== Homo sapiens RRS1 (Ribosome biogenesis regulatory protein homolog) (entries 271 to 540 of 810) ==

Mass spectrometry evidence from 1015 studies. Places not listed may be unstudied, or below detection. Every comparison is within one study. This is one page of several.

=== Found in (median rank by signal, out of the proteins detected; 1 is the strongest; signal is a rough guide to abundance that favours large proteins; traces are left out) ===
cancer-associated fibroblasts	rank 1800 of 6700 (2 studies, 1600 to 2000)
Merkel cell carcinoma xenograft tumor (Homo sapiens with Mus musculus)	rank 2300 of 11000 (1 study)
LS1034 cells	rank 2000 of 7900 (1 study)
epidermis of skin equivalent	rank 1300 of 3700 (1 study)
SW1463 cells	rank 2100 of 8600 (1 study)
iPSC-derived astrocytes (Homo sapiens with JC polyomavirus)	rank 1900 of 7600 (1 study)
NBL-S cells	rank 1400 of 3900 (1 study)
Mono-Mac-6 cells	rank 1700 of 6000 (1 study)
EBC-1 cells	rank 1900 of 7100 (1 study)
A549 cells (Homo sapiens with Severe acute respiratory syndrome coronavirus 2)	rank 1400 of 4100 (4 studies, 680 to 2300)
293T cells	rank 1600 of 5400 (2 studies, 1100 to 2200)
foreskin fibroblasts	rank 1600 of 5100 (2 studies, 1300 to 1900)
ME-1 cells	rank 1700 of 5800 (1 study)
THP-1 cells	rank 1500 of 4400 (19 studies, middle half 1300 to 1600)
SK-BR-3 cells	rank 1700 of 5600 (3 studies, 850 to 2400)
BT12 cells	rank 1100 of 2400 (1 study)
TT cells	rank 2000 of 8100 (1 study)
HLE-B3 cells	rank 1500 of 4600 (1 study)
retinal pigment epithelium	rank 1900 of 7100 (1 study)
PC-3 cells	rank 1800 of 6400 (9 studies, middle half 1200 to 2000)
JeKo-1 cells	rank 1700 of 5500 (1 study)
SK-N-BE(2) cells	rank 1900 of 6600 (2 studies, 760 to 2900)
HaCaT cells (Homo sapiens with Human alphaherpesvirus 1)	rank 1700 of 5800 (1 study)
SUM159PT cells	rank 1700 of 5600 (6 studies, 440 to 3100)
Calu-3 cells (Homo sapiens with Severe acute respiratory syndrome coronavirus 2)	rank 2000 of 7400 (4 studies, 1400 to 2200)
VM-Cub-1 cells	rank 1100 of 2400 (1 study)
H1975 cells	rank 1300 of 3000 (1 study)
aortic endothelial cells	rank 2100 of 8600 (1 study)
hESC-derived organoids	rank 2000 of 7200 (1 study)
iPSC-derived astrocytes	rank 1900 of 6800 (4 studies, 1400 to 3200)
Huh7 cells (Homo sapiens with Poliovirus)	rank 980 of 1800 (1 study)
Jurkat cells	rank 1800 of 6200 (15 studies, middle half 1600 to 2600)
MDA-MB-231 cells	rank 1600 of 4700 (31 studies, middle half 1200 to 2000)
NT2-D1 cells	rank 1600 of 4800 (1 study)
peripheral blood AML blasts	rank 1700 of 5500 (1 study)
PC-3 and PC-3M cells	rank 1200 of 2600 (1 study)
Huh7 xenograft tumor (Homo sapiens with Mus musculus)	rank 1600 of 4400 (1 study)
KBM-7 cells	rank 2000 of 7500 (1 study)
AGS cells	rank 1700 of 5300 (3 studies, 1400 to 1800)
HFFF-TERT fibroblasts (Homo sapiens with Human betaherpesvirus 5)	rank 2000 of 7000 (2 studies, 1800 to 2200)
WPMY-1 cells	rank 1300 of 3100 (1 study)
glioblastoma cells	rank 1900 of 6400 (5 studies, 1000 to 4000)
lung endothelial cells	rank 2200 of 8500 (1 study)
kidney endothelial cells	rank 2200 of 8500 (1 study)
T2 cells	rank 1600 of 4700 (1 study)
endothelial colony forming cells	rank 2200 of 8300 (1 study)
CHLA-266 cells	rank 1300 of 2700 (1 study)
CD34+ hematopoietic stem/progenitor cells	rank 2000 of 7000 (1 study)
fibroblasts	rank 2000 of 6800 (5 studies, 1000 to 2300)
HCCLM3 cells	rank 1800 of 5800 (1 study)
LM3 cells	rank 1800 of 5300 (1 study)
SK-MEL-239 cells	rank 1700 of 4700 (1 study)
Caki-1 cells	rank 1300 of 2800 (2 studies, 1100 to 1500)
peripheral blood leukemia cells	rank 1800 of 5600 (3 studies, 1700 to 2100)
293T cells (Homo sapiens with Severe acute respiratory syndrome coronavirus 2)	rank 2100 of 7600 (1 study)
bone marrow plasma cells	rank 1700 of 4900 (2 studies, 1600 to 1800)
ML-2 cells	rank 1900 of 5800 (1 study)
ARPE-19 cells	rank 2000 of 6600 (2 studies, 1700 to 2300)
OKF6/TERT1 cells	rank 1600 of 4100 (1 study)
skin organoid epidermis	rank 2100 of 7100 (1 study)
SeAx cells	rank 1500 of 3500 (1 study)
lymphoma cell lines	rank 2400 of 9100 (1 study)
keratinocytes	rank 1600 of 4200 (4 studies, 650 to 1900)
spleen	rank 1400 of 3200 (1 study)
OCI cells	rank 1300 of 2900 (1 study)
BeWo b30 cells	rank 1600 of 4000 (1 study)
iPSC-derived neural cells	rank 2300 of 8300 (1 study)
intrahepatic cholangiocarcinoma cell lines	rank 1300 of 2700 (1 study)
H1792 cells	rank 1400 of 2900 (1 study)
exocrine pancreas	rank 1900 of 5800 (2 studies, 1600 to 2300)
umbilical vein endothelial cells	rank 1900 of 5400 (5 studies, 980 to 3000)
OMM2.5 cells	rank 1500 of 3400 (1 study)
SK-N-SH cells	rank 1500 of 3300 (1 study)
HBEC3-KT cells	rank 1700 of 4600 (1 study)
T cells	rank 1700 of 4600 (4 studies, 1300 to 2300)
GSC456 glioblastoma stem cells	rank 2100 of 7000 (1 study)
IGROV1 cells	rank 1800 of 5200 (1 study)
neuroblastoma cells	rank 1600 of 3800 (1 study)
colorectal adenoma	rank 1800 of 5200 (2 studies, 1400 to 2300)
fibroblasts (Homo sapiens with Murine respirovirus)	rank 2200 of 7300 (1 study)
TEX cells	rank 2100 of 6800 (1 study)
2102Ep cells	rank 1500 of 3200 (1 study)
glioma stem cells	rank 2200 of 7000 (3 studies, 1600 to 2800)
epithelial cells	rank 1400 of 2900 (1 study)
786-O cells	rank 1000 of 1600 (1 study)
CD3+ T cells	rank 1400 of 3100 (1 study)
AML blasts	rank 2000 of 5800 (2 studies, 1700 to 2200)
iPSC-derived cardiomyocytes	rank 2000 of 6200 (5 studies, 1000 to 2400)
bronchial epithelial cells	rank 1800 of 4600 (2 studies, 580 to 2900)
Ewing sarcoma xenograft tumors (Homo sapiens with Mus musculus)	rank 1900 of 5600 (1 study)
SW48 cells	rank 1500 of 3400 (1 study)
coronary artery endothelial cells	rank 1800 of 4700 (3 studies, 1400 to 1900)
pancreatic ductal adenocarcinoma cells	rank 990 of 1400 (1 study)
breast tumor	rank 1800 of 4700 (4 studies, 890 to 3000)
OCI-Ly1 cells	rank 2300 of 7900 (1 study)
colorectal cancer organoids	rank 2100 of 6200 (3 studies, 1200 to 2400)
KM12L4a cells	rank 2000 of 5600 (1 study)
H1944 cells	rank 1400 of 2700 (1 study)
brainstem organoids	rank 1400 of 3000 (1 study)
SK-OV-3 cells	rank 1600 of 3900 (5 studies, 760 to 2500)
jejunal enteroids	rank 2200 of 6700 (1 study)
GAMG cells	rank 2200 of 7000 (2 studies, 1500 to 2900)
urothelial tumoroids	rank 1600 of 3800 (1 study)
U251 cells	rank 2200 of 6600 (2 studies, 1700 to 2600)
skin tumor	rank 2100 of 6500 (1 study)
HK-2 cells (Homo sapiens with Severe acute respiratory syndrome coronavirus 2)	rank 1700 of 4300 (1 study)
MDA-MB-436 cells	rank 1100 of 1600 (1 study)
osteoblasts	rank 2200 of 7100 (1 study)
pancreatic neuroendocrine neoplasm	rank 2200 of 7000 (1 study)
MRC-5 cells	rank 1800 of 4700 (2 studies, 820 to 2800)
HFFF-TERT fibroblasts (Homo sapiens with human cytomegalovirus)	rank 2000 of 5800 (1 study)
AML cells	rank 2100 of 6000 (3 studies, 1400 to 2300)
T24 cells	rank 2000 of 5700 (3 studies, 1600 to 2200)
CD34+ bone marrow cells	rank 1700 of 4100 (1 study)
SK-N-SH cells (Homo sapiens with West Nile virus)	rank 1500 of 3200 (1 study)
A-498 cells	rank 2300 of 7400 (1 study)
HUVEC	rank 2200 of 6500 (5 studies, 720 to 2300)
C3A cells	rank 1600 of 3400 (1 study)
SK-N-SH cells (Homo sapiens with Japanese encephalitis virus)	rank 1500 of 3200 (1 study)
lung tumor	rank 2200 of 6600 (3 studies, 1900 to 2700)
H226 cells	rank 1500 of 3100 (1 study)
HGEK-16 gingival keratinocytes	rank 1500 of 3100 (1 study)
pancreas	rank 2100 of 6200 (3 studies, 880 to 2800)
endometrium	rank 1700 of 4000 (1 study)
HPAF-II cells	rank 1900 of 4900 (1 study)
Kasumi-1 cells	rank 1800 of 4500 (3 studies, 1100 to 2200)
AsPC-1 cells	rank 2000 of 5300 (2 studies, 1300 to 2600)
HK-2 cells	rank 1800 of 4600 (2 studies, 1100 to 2600)
liver endothelial cells	rank 2500 of 8400 (1 study)
RPE1 cells	rank 1700 of 3800 (4 studies, 1400 to 2800)
amniotic fluid cells	rank 1400 of 2700 (1 study)
bone marrow mesenchymal progenitor cells	rank 1600 of 3500 (1 study)
iPSC-derived midbrain progenitor cells	rank 2200 of 6700 (1 study)
iPSC-derived myoblasts	rank 2100 of 5700 (1 study)
HPAC cells	rank 1400 of 2400 (3 studies, 1000 to 1700)
liver sinusoidal endothelial cells	rank 2300 of 6800 (1 study)
transplanted colon organoids	rank 1900 of 4700 (1 study)
Ewing sarcoma cells	rank 2400 of 7300 (1 study)
limbal epithelial stem cells	rank 1800 of 4100 (1 study)
T47D cells	rank 2100 of 5700 (4 studies, 1900 to 2200)
H4 cells	rank 2000 of 5100 (1 study)
NCI-H292 cells	rank 2200 of 6000 (1 study)
HCT-15 cells	rank 2200 of 5900 (2 studies, 2100 to 2200)
HPDE cells	rank 1400 of 2500 (1 study)
Huh7 cells (Homo sapiens with Dengue virus)	rank 1200 of 1800 (1 study)
Huh7 cells (Homo sapiens with Zika virus)	rank 1200 of 1800 (1 study)
MKL-1 cells (Homo sapiens with Merkel cell polyomavirus)	rank 1800 of 3900 (1 study)
astrocytes (Homo sapiens with Human immunodeficiency virus 1 with Severe acute respiratory syndrome coronavirus 2)	rank 2100 of 5600 (1 study)
A549 cells (Homo sapiens with Influenza B virus)	rank 2100 of 5300 (1 study)
low-grade serous ovarian cancer cells	rank 1600 of 3400 (1 study)
olfactory neuroepithelial cells	rank 1500 of 2900 (1 study)
skin fibroblasts	rank 1900 of 4500 (6 studies, 1400 to 2400)
microglia	rank 2400 of 7200 (1 study)
N/TERT keratinocytes	rank 2000 of 4700 (1 study)
BT-474 cells	rank 2200 of 6100 (3 studies, 1300 to 3000)
LM2 cells	rank 2500 of 7400 (1 study)
MOLT-4 cells	rank 2100 of 5600 (2 studies, 1300 to 3000)
enteroids	rank 2300 of 6300 (1 study)
synovial fibroblasts	rank 1800 of 4100 (2 studies, 930 to 2800)
kidney organoids	rank 1900 of 4200 (1 study)
blood outgrowth endothelial cells	rank 2700 of 8300 (1 study)
choroid plexus organoids	rank 2300 of 6300 (1 study)
Huh7 cells (Homo sapiens with SARS coronavirus)	rank 2300 of 6500 (1 study)
ECRF24 cells	rank 1700 of 3300 (1 study)
adipocytes	rank 1600 of 3000 (1 study)
3D bone model	rank 1700 of 3300 (1 study)
HBLAK cells	rank 1400 of 2400 (1 study)
intracellular in epithelial cells (Pseudomonas aeruginosa with Homo sapiens)	rank 1900 of 4200 (1 study)
ovarian tumor	rank 2500 of 7300 (3 studies, 2500 to 2900)
lung adenocarcinoma cells	rank 2500 of 7100 (2 studies, 520 to 4400)
SK-HEP-1 cells	rank 1800 of 3600 (1 study)
podocytes	rank 1600 of 2900 (1 study)
iPSC-derived neuronal cells	rank 2600 of 7600 (1 study)
urothelial tumor cells	rank 1800 of 3700 (1 study)
CD4+CCR6+ T cells	rank 2100 of 5000 (1 study)
Hs 766T cells	rank 1400 of 2100 (1 study)
HMy2.C1R cells	rank 2600 of 7700 (1 study)
glioblastoma primary cells	rank 1700 of 3200 (1 study)
MDA-MB-231-LM2 cells	rank 2200 of 5600 (1 study)
esophagus	rank 2300 of 5800 (3 studies, 2300 to 3200)
A673 cells	rank 2300 of 5900 (2 studies, 1900 to 2700)
granulosa cells	rank 2100 of 5200 (2 studies, 1800 to 2500)
UMRC-2 cells	rank 1500 of 2400 (1 study)
testis	rank 1900 of 3900 (2 studies, 1300 to 2500)
iPSC-derived macrophages	rank 2600 of 7200 (2 studies, 2100 to 3000)
acute myeloid leukemia cells	rank 2000 of 4300 (1 study)
cerebral organoids	rank 2400 of 6100 (7 studies, 1200 to 4800)
NIH:OVCAR-3 cells	rank 2100 of 4900 (1 study)
C-28/I2 cells	rank 1900 of 3800 (1 study)
Capan-2 cells	rank 2100 of 4900 (1 study)
NCI-H838 cells	rank 1700 of 3100 (1 study)
DKFZ-BT40 cells	rank 2300 of 5600 (1 study)
BEAS-2B cells	rank 2200 of 5100 (2 studies, 1500 to 2800)
cervical squamous cell carcinoma cells	rank 2400 of 6300 (1 study)
LN-229 cells	rank 1600 of 2900 (1 study)
COR-L24 cells	rank 2800 of 8500 (1 study)
Caco-2 cells	rank 2200 of 5200 (3 studies, 1200 to 3100)
ovarian carcinoma	rank 2100 of 4400 (1 study)
MO3.13 cells	rank 1500 of 2400 (2 studies, 890 to 2200)
IMR-90 cells	rank 2700 of 7500 (1 study)
cardiac endothelial cells	rank 2900 of 8400 (1 study)
astrocytes (Homo sapiens with Severe acute respiratory syndrome coronavirus 2)	rank 2400 of 5600 (1 study)
naive T cells	rank 2300 of 5400 (1 study)
HGEK-16 gingival keratinocytes (Homo sapiens with Aggregatibacter aphrophilus)	rank 1800 of 3300 (1 study)
NUGC cells	rank 1500 of 2200 (1 study)
MRC-5 cells (Homo sapiens with Simian adenovirus Y25 with Severe acute respiratory syndrome coronavirus 2)	rank 2500 of 5900 (1 study)
SNU-387 cells	rank 2500 of 6300 (2 studies, 2400 to 2700)
RT-112 cells	rank 1600 of 2600 (1 study)
CaOV3 cells	rank 2300 of 5000 (1 study)
HPB-ALL cells	rank 1800 of 3200 (1 study)
medulloblastoma tumor	rank 3000 of 8300 (1 study)
induced neurons	rank 2700 of 6700 (4 studies, 1700 to 3500)
neural stem cells	rank 3000 of 8400 (2 studies, 2000 to 4000)
trophectoderm stem cells	rank 1800 of 3000 (1 study)
PeTa cells	rank 2000 of 3700 (1 study)
hepatocytes	rank 2400 of 5200 (2 studies, 2100 to 2700)
prostate cancer organoids	rank 2800 of 7100 (1 study)
dermal fibroblasts	rank 2500 of 5800 (7 studies, 1500 to 3400)
PL45 cells	rank 1600 of 2500 (1 study)
HGEK-16 gingival keratinocytes (Homo sapiens with Aggregatibacter aphrophilus with Aggregatibacter actinomycetemcomitans)	rank 1900 of 3300 (1 study)
skull	rank 2100 of 4200 (2 studies, 2100 to 2200)
C1R cells	rank 1600 of 2200 (1 study)
ACHN cells	rank 1900 of 3400 (1 study)
regulatory T cells	rank 1800 of 3100 (1 study)
skeletal muscle myotubes	rank 1900 of 3400 (2 studies, 1900 to 2000)
BT40 cells	rank 2300 of 4600 (1 study)
diffuse intrinsic pontine glioma cells	rank 1700 of 2600 (1 study)
lung	rank 2900 of 7300 (4 studies, 2000 to 5400)
peripheral blood leukocytes	rank 2100 of 4100 (1 study)
pancreatic cancer cell lines	rank 2000 of 3500 (1 study)
midbrain organoids	rank 2700 of 6300 (1 study)
PNT1A cells	rank 2500 of 5300 (1 study)
CD4+ CAR-T cells	rank 2400 of 5100 (1 study)
conventional CD4+ T cells	rank 1900 of 3000 (1 study)
colorectal tumor	rank 2700 of 6100 (3 studies, 2600 to 3500)
Expi293F cells	rank 2000 of 3400 (1 study)
HFF-1 cells	rank 2500 of 5400 (3 studies, 1900 to 2900)
HSMM-C3 cells	rank 2200 of 4100 (1 study)
astrocytes	rank 2400 of 4800 (2 studies)
bone marrow mesenchymal stromal cells	rank 2400 of 4800 (2 studies, 2300 to 2500)
CD8+ T cells	rank 1800 of 2600 (1 study)
P12-ICHIKAWA cells	rank 2000 of 3300 (1 study)
OVSAHO cells	rank 2500 of 5000 (1 study)
MOLT-16 cells	rank 2000 of 3400 (1 study)
dermal lymphatic endothelial cells	rank 2400 of 4600 (1 study)
pancreatic islets	rank 2700 of 5800 (2 studies, 1600 to 3800)
bile duct	rank 2400 of 4600 (1 study)
IMR-32 cells	rank 2000 of 3200 (1 study)
colon goblet cells	rank 2900 of 6800 (1 study)
KURAMOCHI cells	rank 2600 of 5100 (1 study)
liver spheroids	rank 2800 of 5900 (1 study)
oral squamous cell carcinoma	rank 2400 of 4600 (1 study)
SET-2 cells	rank 2800 of 5900 (1 study)
SUP-T1 cells	rank 2000 of 3100 (1 study)
myotubes	rank 2200 of 3700 (2 studies, 1500 to 2900)
liver metastasis	rank 3100 of 7000 (1 study)
RPTEC/TERT1 cells	rank 2300 of 4000 (1 study)
THP-1 cells (Homo sapiens with Mycobacterium marinum)	rank 2000 of 3100 (1 study)
HGEK-16 gingival keratinocytes (Homo sapiens with Aggregatibacter actinomycetemcomitans)	rank 2100 of 3300 (1 study)
AC16 cells	rank 3000 of 6500 (2 studies, 1700 to 4200)
myoblasts	rank 2100 of 3400 (1 study)
peripheral blood mononuclear cells	rank 2900 of 6300 (3 studies, 2800 to 3800)
skin	rank 2600 of 5000 (2 studies, 2500 to 2700)
CCRF-CEM cells	rank 2200 of 3600 (1 study)
vertebra	rank 2800 of 5700 (1 study)
KGN cells	rank 2400 of 4100 (3 studies, 1800 to 2400)
gingival fibroblasts (Homo sapiens with Human alphaherpesvirus 1)	rank 2700 of 5200 (1 study)
coronary artery smooth muscle cells	rank 2300 of 3800 (1 study)
activated CD4+ T cells	rank 2200 of 3400 (1 study)
bladder cancer cell lines	rank 2600 of 4900 (1 study)